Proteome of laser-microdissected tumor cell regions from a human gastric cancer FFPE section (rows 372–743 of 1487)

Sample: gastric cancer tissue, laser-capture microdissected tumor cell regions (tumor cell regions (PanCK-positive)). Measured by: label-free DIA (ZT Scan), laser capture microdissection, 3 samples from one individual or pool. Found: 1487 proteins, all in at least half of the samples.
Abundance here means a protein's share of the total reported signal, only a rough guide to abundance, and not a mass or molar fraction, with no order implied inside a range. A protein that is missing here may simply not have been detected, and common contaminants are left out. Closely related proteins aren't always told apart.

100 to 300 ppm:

| gene name | name |
| --- | --- |
| A1BG | Alpha-1B-glycoprotein |
| A2ML1 | Alpha-2-macroglobulin-like protein 1 |
| ACAA2 | 3-ketoacyl-CoA thiolase, mitochondrial |
| ACLY | ATP-citrate synthase |
| ACTR1A | Alpha-centractin |
| AGR2 | Anterior gradient protein 2 homolog |
| ALOXE3 | Hydroperoxide isomerase ALOXE3 |
| ANXA3 | Annexin A3 |
| ANXA6 | Annexin A6 |
| AP2M1 | AP-2 complex subunit mu |
| ARCN1 | Coatomer subunit delta |
| ARF4 | ADP-ribosylation factor 4 |
| ARHGAP1 | Rho GTPase-activating protein 1 |
| ARL6IP5 | PRA1 family protein 3 |
| ARL8B | ADP-ribosylation factor-like protein 8B |
| ATAD3A | ATPase family AAA domain-containing protein 3A |
| ATIC | Bifunctional purine biosynthesis protein ATIC |
| BUB3 | Mitotic checkpoint protein BUB3 |
| CALM1/CALM2/CALM3 | Calmodulin-1 |
| CAND1 | Cullin-associated NEDD8-dissociated protein 1 |
| CAPN5 | Calpain-5 |
| CAPZA2 | F-actin-capping protein subunit alpha-2 |
| CAPZB | F-actin-capping protein subunit beta |
| CBR1 | Carbonyl reductase [NADPH] 1 |
| CLTA | Clathrin light chain A |
| CMAS | N-acylneuraminate cytidylyltransferase |
| COPG1 | Coatomer subunit gamma-1 |
| COX6C | Cytochrome c oxidase subunit 6C |
| CSTB | Cystatin-B |
| CTSB | Cathepsin B |
| CTSG | Cathepsin G |
| CYC1 | Cytochrome c1, heme protein, mitochondrial |
| CYCS | Cytochrome c |
| DAD1 | Dolichyl-diphosphooligosaccharide--protein glycosyltransferase subunit DAD1 |
| DDT | D-dopachrome decarboxylase |
| DDX5 | Probable ATP-dependent RNA helicase DDX5 |
| DHRS7 | Dehydrogenase/reductase SDR family member 7 |
| DNM1L | Dynamin-1-like protein |
| DNM2 | Dynamin-2 |
| DSTN | Destrin |
| ECM1 | Extracellular matrix protein 1 |
| EFHD2 | EF-hand domain-containing protein D2 |
| EIF4A1 | Eukaryotic initiation factor 4A-I |
| EMILIN1 | EMILIN-1 |
| EPX | Eosinophil peroxidase |
| ERP44 | Endoplasmic reticulum resident protein 44 |
| FAM120A | Constitutive coactivator of PPAR-gamma-like protein 1 |
| FARSB | Phenylalanine--tRNA ligase beta subunit |
| FASN | Fatty acid synthase |
| FUBP1 | Far upstream element-binding protein 1 |
| GALE | UDP-glucose 4-epimerase |
| GCA | Grancalcin |
| GDPD3 | Lysophospholipase D GDPD3 |
| GGH | Gamma-glutamyl hydrolase |
| GLRX | Glutaredoxin-1 |
| GLUD1 | Glutamate dehydrogenase 1, mitochondrial |
| GNB2 | Guanine nucleotide-binding protein G(I)/G(S)/G(T) subunit beta-2 |
| GPD2 | Glycerol-3-phosphate dehydrogenase, mitochondrial |
| GPNMB | Transmembrane glycoprotein NMB |
| GSTK1 | Glutathione S-transferase kappa 1 |
| GSTP1 | Glutathione S-transferase P |
| H1-2 | Histone H1.2 |
| HAL | Histidine ammonia-lyase |
| HARS1 | Histidine--tRNA ligase, cytoplasmic |
| HLA-B | HLA class I histocompatibility antigen, B alpha chain |
| HNRNPA1 | Heterogeneous nuclear ribonucleoprotein A1 |
| HNRNPF | Heterogeneous nuclear ribonucleoprotein F |
| HNRNPK | Heterogeneous nuclear ribonucleoprotein K |
| HNRNPL | Heterogeneous nuclear ribonucleoprotein L |
| HNRNPM | Heterogeneous nuclear ribonucleoprotein M |
| HTATIP2 | Protein HTATIP2 |
| IARS1 | Isoleucine--tRNA ligase, cytoplasmic |
| IGHV3-74 | Immunoglobulin heavy variable 3-74 |
| IGHV4-61/IGHV4-39/IGHV4-59/… | Immunoglobulin heavy variable 4-61 |
| KARS1 | Lysine--tRNA ligase |
| KHSRP | Far upstream element-binding protein 2 |
| LASP1 | LIM and SH3 domain protein 1 |
| LGALS3BP | Galectin-3-binding protein |
| LMNB1 | Lamin-B1 |
| LRRC47 | Leucine-rich repeat-containing protein 47 |
| LTBP1 | Latent-transforming growth factor beta-binding protein 1 |
| LTF | Lactotransferrin |
| MAOB | Amine oxidase [flavin-containing] B |
| MYL12B/MYL12A | Myosin regulatory light chain 12B |
| NAMPT | Nicotinamide phosphoribosyltransferase |
| NAPRT | Nicotinate phosphoribosyltransferase |
| NARS2 | Asparaginyl-tRNA synthetase |
| NCCRP1 | F-box only protein 50 |
| NIPSNAP2 | Protein NipSnap homolog 2 |
| NME1 | Nucleoside diphosphate kinase A |
| NOP56 | Nucleolar protein 56 |
| OTUB1 | Ubiquitin thioesterase OTUB1 |
| PAK1 | Serine/threonine-protein kinase PAK 1 |
| PCK2 | Phosphoenolpyruvate carboxykinase [GTP], mitochondrial |
| PCYOX1 | Prenylcysteine oxidase 1 |
| PDCD6IP | Programmed cell death 6-interacting protein |
| PEPD | Xaa-Pro dipeptidase |
| PKP1 | Plakophilin-1 |
| PML | Protein PML |
| PPP2R1A | Serine/threonine-protein phosphatase 2A 65 kDa regulatory subunit A alpha isoform |
| PSAP | Prosaposin |
| PSMB1 | Proteasome subunit beta type-1 |
| PSMB3 | Proteasome subunit beta type-3 |
| PSMB4 | Proteasome subunit beta type-4 |
| PSMB6 | Proteasome subunit beta type-6 |
| PSMC4 | 26S proteasome regulatory subunit 6B |
| PSMD14 | 26S proteasome non-ATPase regulatory subunit 14 |
| PSMD2 | 26S proteasome non-ATPase regulatory subunit 2 |
| PTPN1 | Tyrosine-protein phosphatase non-receptor type 1 |
| PYCR1 | Pyrroline-5-carboxylate reductase 1, mitochondrial |
| PYCR2 | Pyrroline-5-carboxylate reductase 2 |
| RAB10 | Ras-related protein Rab-10 |
| RAB5A | Ras-related protein Rab-5A |
| RAB8A | Ras-related protein Rab-8A |
| RAN | GTP-binding nuclear protein Ran |
| RBBP4 | Histone-binding protein RBBP4 |
| RPL15 | Large ribosomal subunit protein eL15 |
| RPL18A | Large ribosomal subunit protein eL20 |
| RPL23 | Large ribosomal subunit protein uL14 |
| RPL26/RPL26L1 | Large ribosomal subunit protein uL24 |
| RPL27 | Large ribosomal subunit protein eL27 |
| RPL35 | Large ribosomal subunit protein uL29 |
| RPL7 | Large ribosomal subunit protein uL30 |
| RPS11 | Small ribosomal subunit protein uS17 |
| RPS3A | Small ribosomal subunit protein eS1 |
| RPS5 | Small ribosomal subunit protein uS7 |
| RPS7 | Small ribosomal subunit protein eS7 |
| RTN4 | Reticulon-4 |
| SCARB2 | Lysosome membrane protein 2 |
| SCFD1 | Sec1 family domain-containing protein 1 |
| SEC22B | Vesicle-trafficking protein SEC22b |
| SERPINB1 | Leukocyte elastase inhibitor |
| SET | Protein SET |
| SFPQ | Splicing factor, proline- and glutamine-rich |
| SFXN3 | Sideroflexin-3 |
| SNRNP70 | U1 small nuclear ribonucleoprotein 70 kDa |
| SNRPD2 | Small nuclear ribonucleoprotein Sm D2 |
| SRSF2 | Serine/arginine-rich splicing factor 2 |
| SRSF7 | Serine/arginine-rich splicing factor 7 |
| STAT1 | Signal transducer and activator of transcription 1-alpha/beta |
| STOM | Stomatin |
| STOML2 | Stomatin-like protein 2, mitochondrial |
| STT3A | Dolichyl-diphosphooligosaccharide--protein glycosyltransferase subunit STT3A |
| TCIRG1 | V-type proton ATPase 116 kDa subunit a 3 |
| TFG | Protein TFG |
| TMED9 | Transmembrane emp24 domain-containing protein 9 |
| TOR1AIP1 | Torsin-1A-interacting protein 1 |
| TSTD1 | Thiosulfate:glutathione sulfurtransferase |
| TUBA3C/TUBA3D | Tubulin alpha-3C chain |
| UBA1 | Ubiquitin-like modifier-activating enzyme 1 |
| UBE2V1 | Ubiquitin-conjugating enzyme E2 variant 1 |
| UGP2 | UTP--glucose-1-phosphate uridylyltransferase |
| VDAC2 | Non-selective voltage-gated ion channel VDAC2 |

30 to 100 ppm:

| gene name | protein name |
| --- | --- |
| A2M | Alpha-2-macroglobulin |
| AARS1 | Alanine--tRNA ligase, cytoplasmic |
| ACO1 | Cytoplasmic aconitate hydratase |
| ACOT9 | Acyl-coenzyme A thioesterase 9, mitochondrial |
| ACP2 | Lysosomal acid phosphatase |
| ACTR2 | Actin-related protein 2 |
| ADRM1 | Proteasomal ubiquitin receptor ADRM1 |
| AGPS | Alkyldihydroxyacetonephosphate synthase, peroxisomal |
| AIFM1 | Apoptosis-inducing factor 1, mitochondrial |
| AKR1B15 | Aldo-keto reductase family 1 member B15 |
| AKR7A2 | Aflatoxin B1 aldehyde reductase member 2 |
| ALDH7A1 | Alpha-aminoadipic semialdehyde dehydrogenase |
| AMY1B/AMY1C/AMY1A | Alpha-amylase 1B |
| ANP32A | Acidic leucine-rich nuclear phosphoprotein 32 family member A |
| AP1G1 | AP-1 complex subunit gamma-1 |
| AP2B1 | AP-2 complex subunit beta |
| APEX1 | DNA repair nuclease/redox regulator APEX1 |
| APOA4 | Apolipoprotein A-IV |
| APOE | Apolipoprotein E |
| ARHGDIB | Rho GDP-dissociation inhibitor 2 |
| ARL1 | ADP-ribosylation factor-like protein 1 |
| ARPC1B | Actin-related protein 2/3 complex subunit 1B |
| ASAH1 | Acid ceramidase |
| ASPH | Aspartyl/asparaginyl beta-hydroxylase |
| ATP5MF | ATP synthase F(0) complex subunit f, mitochondrial |
| ATP5PO | ATP synthase peripheral stalk subunit OSCP, mitochondrial |
| ATP6V1B2 | V-type proton ATPase subunit B, brain isoform |
| BCAP31 | B-cell receptor-associated protein 31 |
| BLVRA | Biliverdin reductase A |
| CACYBP | Calcyclin-binding protein |
| CAPN2 | Calpain-2 catalytic subunit |
| CHCHD3 | MICOS complex subunit MIC19 |
| COL3A1 | Collagen alpha-1(III) chain |
| COL6A1 | Collagen alpha-1(VI) chain |
| COTL1 | Coactosin-like protein |
| COX4I1 | Cytochrome c oxidase subunit 4 isoform 1, mitochondrial |
| COX5A | Cytochrome c oxidase subunit 5A, mitochondrial |
| COX7A2 | Cytochrome c oxidase subunit 7A2, mitochondrial |
| CPA4 | Carboxypeptidase A4 |
| CPNE3 | Copine-3 |
| CPPED1 | Serine/threonine-protein phosphatase CPPED1 |
| CRABP2 | Cellular retinoic acid-binding protein 2 |
| CTNNB1 | Catenin beta-1 |
| CTTN | Src substrate cortactin |
| DARS1 | Aspartate--tRNA ligase, cytoplasmic |
| DCTN2 | Dynactin subunit 2 |
| DCXR | L-xylulose reductase |
| DDX17 | Probable ATP-dependent RNA helicase DDX17 |
| DDX3X | ATP-dependent RNA helicase DDX3X |
| DECR1 | 2,4-dienoyl-CoA reductase [(3E)-enoyl-CoA-producing], mitochondrial |
| DHX15 | ATP-dependent RNA helicase DHX15 |
| DPP3 | Dipeptidyl peptidase 3 |
| DPYSL2 | Dihydropyrimidinase-related protein 2 |
| ECHDC1 | Ethylmalonyl-CoA decarboxylase |
| EIF2S1 | Eukaryotic translation initiation factor 2 subunit 1 |
| EIF3A | Eukaryotic translation initiation factor 3 subunit A |
| EIF3CL/EIF3C | Eukaryotic translation initiation factor 3 subunit C-like protein |
| EIF4A3 | Eukaryotic initiation factor 4A-III |
| EIF4G1 | Eukaryotic translation initiation factor 4 gamma 1 |
| EIF5A | Eukaryotic translation initiation factor 5A-1 |
| EML4 | Echinoderm microtubule-associated protein-like 4 |
| ENTPD1 | Ectonucleoside triphosphate diphosphohydrolase 1 |
| ESYT1 | Extended synaptotagmin-1 |
| ETF1 | Eukaryotic peptide chain release factor subunit 1 |
| ETFB | Electron transfer flavoprotein subunit beta |
| FGB | Fibrinogen beta chain |
| FH | Fumarate hydratase, mitochondrial |
| FLII | Protein flightless-1 homolog |
| FLNB | Filamin-B |
| FTL | Ferritin light chain |
| GFUS | GDP-L-fucose synthase |
| GLO1 | Lactoylglutathione lyase |
| GLS | Glutaminase kidney isoform, mitochondrial |
| GM2A | Ganglioside GM2 activator |
| GNAI2 | Guanine nucleotide-binding protein G(i) subunit alpha-2 |
| GPI | Glucose-6-phosphate isomerase |
| GPX1 | Glutathione peroxidase 1 |
| GSS | Glutathione synthetase |
| HDLBP | Vigilin |
| HLA-DRA | HLA class II histocompatibility antigen, DR alpha chain |
| HNRNPA3 | Heterogeneous nuclear ribonucleoprotein A3 |
| HNRNPAB | Heterogeneous nuclear ribonucleoprotein A/B |
| HNRNPH1 | Heterogeneous nuclear ribonucleoprotein H |
| HNRNPH2 | Heterogeneous nuclear ribonucleoprotein H2 |
| HP | Haptoglobin |
| HP1BP3 | Heterochromatin protein 1-binding protein 3 |
| HSDL2 | Hydroxysteroid dehydrogenase-like protein 2 |
| HYOU1 | Hypoxia up-regulated protein 1 |
| IARS2 | Isoleucine--tRNA ligase, mitochondrial |
| IDH3A | Isocitrate dehydrogenase [NAD] subunit alpha, mitochondrial |
| IGHV3-49 | Immunoglobulin heavy variable 3-49 |
| IGKC | Immunoglobulin kappa constant |
| IGKV2-28/IGKV2D-28 | Immunoglobulin kappa variable 2-28 |
| ILF2 | Interleukin enhancer-binding factor 2 |
| ILF3 | Interleukin enhancer-binding factor 3 |
| IMMT | MICOS complex subunit MIC60 |
| IMPDH2 | Inosine-5'-monophosphate dehydrogenase 2 |
| LANCL1 | Glutathione S-transferase LANCL1 |
| LMAN1 | Protein ERGIC-53 |
| LRRC59 | Leucine-rich repeat-containing protein 59 |
| LYPLA2 | Acyl-protein thioesterase 2 |
| MDH1 | Malate dehydrogenase, cytoplasmic |
| MTDH | Protein LYRIC |
| MTHFD1 | C-1-tetrahydrofolate synthase, cytoplasmic |
| MYH11 | Myosin-11 |
| MYH14 | Myosin-14 |
| NARS1 | Asparagine--tRNA ligase, cytoplasmic |
| NDUFA13 | NADH dehydrogenase [ubiquinone] 1 alpha subcomplex subunit 13 |
| NOP58 | Nucleolar protein 58 |
| NPEPPS | Puromycin-sensitive aminopeptidase |
| NSFL1C | NSFL1 cofactor p47 |
| NSUN2 | RNA cytosine C(5)-methyltransferase NSUN2 |
| NUDT5 | ADP-sugar pyrophosphatase |
| PABPN1 | Polyadenylate-binding protein 2 |
| PAFAH1B2 | Platelet-activating factor acetylhydrolase IB subunit alpha2 |
| PAFAH1B3 | Platelet-activating factor acetylhydrolase IB subunit alpha1 |
| PARP1 | Poly [ADP-ribose] polymerase 1 |
| PBXIP1 | Pre-B-cell leukemia transcription factor-interacting protein 1 |
| PCMT1 | Protein-L-isoaspartate(D-aspartate) O-methyltransferase |
| PDCD6 | Programmed cell death protein 6 |
| PDHA1 | Pyruvate dehydrogenase E1 component subunit alpha, somatic form, mitochondrial |
| PDHB | Pyruvate dehydrogenase E1 component subunit beta, mitochondrial |
| PEBP1 | Phosphatidylethanolamine-binding protein 1 |
| PFN1 | Profilin-1 |
| PGM2 | Phosphopentomutase |
| PLA2G2A | Phospholipase A2, membrane associated |
| PLBD1 | Phospholipase B-like 1 |
| PNP | Purine nucleoside phosphorylase |
| POF1B | Protein POF1B |
| PPL | Periplakin |
| PPME1 | Protein phosphatase methylesterase 1 |
| PPP2CB/PPP2CA | Serine/threonine-protein phosphatase 2A catalytic subunit beta isoform |
| PRG2 | Bone marrow proteoglycan |
| PRMT1 | Protein arginine N-methyltransferase 1 |
| PSMA3 | Proteasome subunit alpha type-3 |
| PSMA5 | Proteasome subunit alpha type-5 |
| PSMA6 | Proteasome subunit alpha type-6 |
| PSMA7 | Proteasome subunit alpha type-7 |
| PSMB8 | Proteasome subunit beta type-8 |
| PSMC3 | 26S proteasome regulatory subunit 6A |
| PSMC5 | 26S proteasome regulatory subunit 8 |
| PSMD5 | 26S proteasome non-ATPase regulatory subunit 5 |
| PSME2 | Proteasome activator complex subunit 2 |
| PTPN6 | Tyrosine-protein phosphatase non-receptor type 6 |
| PYGB | Glycogen phosphorylase, brain form |
| QARS1 | Glutamine--tRNA ligase |
| RAB14 | Ras-related protein Rab-14 |
| RAB27B/RAB27A | Ras-related protein Rab-27B |
| RAB5C | Ras-related protein Rab-5C |
| RAB6A | Ras-related protein Rab-6A |
| RAD23B | UV excision repair protein RAD23 homolog B |
| RALA/RALB | Ras-related protein Ral-A |
| RARS1 | Arginine--tRNA ligase, cytoplasmic |
| RBM39 | RNA-binding protein 39 |
| RBMX | RNA-binding motif protein, X chromosome |
| RHOG | Rho-related GTP-binding protein RhoG |
| RNF213 | E3 ubiquitin-protein ligase RNF213 |
| RNH1 | Ribonuclease inhibitor |
| RPL14 | Large ribosomal subunit protein eL14 |
| RPL22 | Large ribosomal subunit protein eL22 |
| RPL23A | Large ribosomal subunit protein uL23 |
| RPL30 | Large ribosomal subunit protein eL30 |
| RPL31 | Large ribosomal subunit protein eL31 |
| RPL38 | Large ribosomal subunit protein eL38 |
| RPL5 | Large ribosomal subunit protein uL18 |
| RPL7A | Large ribosomal subunit protein eL8 |
| RPLP0 | Large ribosomal subunit protein uL10 |
| RPN2 | Dolichyl-diphosphooligosaccharide--protein glycosyltransferase subunit 2 |
| RPS10 | Small ribosomal subunit protein eS10 |
| RPS14 | Small ribosomal subunit protein uS11 |
| RPS19 | Small ribosomal subunit protein eS19 |
| RPS20 | Small ribosomal subunit protein uS10 |
| RPS24 | Small ribosomal subunit protein eS24 |
| RPS27/RPS27L | Small ribosomal subunit protein eS27 |
| RPS8 | Small ribosomal subunit protein eS8 |
| RTCB | RNA-splicing ligase RtcB homolog |
| S100A14 | Protein S100-A14 |
| S100A16 | Protein S100-A16 |
| SAMHD1 | Deoxynucleoside triphosphate triphosphohydrolase SAMHD1 |
| SAR1B | Small COPII coat GTPase SAR1B |
| SBDS | Ribosome maturation protein SBDS |
| SEC31A | Protein transport protein Sec31A |
| SELENBP1 | Methanethiol oxidase |
| SERPINA1 | Alpha-1-antitrypsin |
| SERPINA12 | Serpin A12 |
| SERPINH1 | Serpin H1 |
| SF3B3 | Splicing factor 3B subunit 3 |
| SH3BGRL3 | SH3 domain-binding glutamic acid-rich-like protein 3 |
| SLC25A11 | Mitochondrial 2-oxoglutarate/malate carrier protein |
| SLC25A13 | Electrogenic aspartate/glutamate antiporter SLC25A13, mitochondrial |
| SLC25A6 | ADP/ATP translocase 3 |
| SLIRP | SRA stem-loop-interacting RNA-binding protein, mitochondrial |
| SNRPA | U1 small nuclear ribonucleoprotein A |
| SNU13 | NHP2-like protein 1 |
| SNX3 | Sorting nexin-3 |
| SPCS2 | Signal peptidase complex subunit 2 |
| SPR | Sepiapterin reductase |
| SRPRB | Signal recognition particle receptor subunit beta |
| SSR1 | Translocon-associated protein subunit alpha |
| SSRP1 | FACT complex subunit SSRP1 |
| STS | Steryl-sulfatase |
| STT3B | Dolichyl-diphosphooligosaccharide--protein glycosyltransferase subunit STT3B |
| SUB1 | Activated RNA polymerase II transcriptional coactivator p15 |
| SUCLG2 | Succinate--CoA ligase [GDP-forming] subunit beta, mitochondrial |
| SURF4 | Surfeit locus protein 4 |
| TAP2 | Antigen peptide transporter 2 |
| TECR | Very-long-chain enoyl-CoA reductase |
| TMCO1 | Calcium load-activated calcium channel |
| TMEM109 | Voltage-gated monoatomic cation channel TMEM109 |
| TRAP1 | Heat shock protein 75 kDa, mitochondrial |
| TXNDC5 | Thioredoxin domain-containing protein 5 |
| TXNRD1 | Thioredoxin reductase 1, cytoplasmic |
| U2AF2 | Splicing factor U2AF 65 kDa subunit |
| UGDH | UDP-glucose 6-dehydrogenase |
| UQCRC2 | Cytochrome b-c1 complex subunit 2, mitochondrial |
| USP14 | Ubiquitin carboxyl-terminal hydrolase 14 |
| VAMP3 | Vesicle-associated membrane protein 3 |
| VPS4B | Vacuolar protein sorting-associated protein 4B |
| ZG16B | Pancreatic adenocarcinoma up-regulated factor |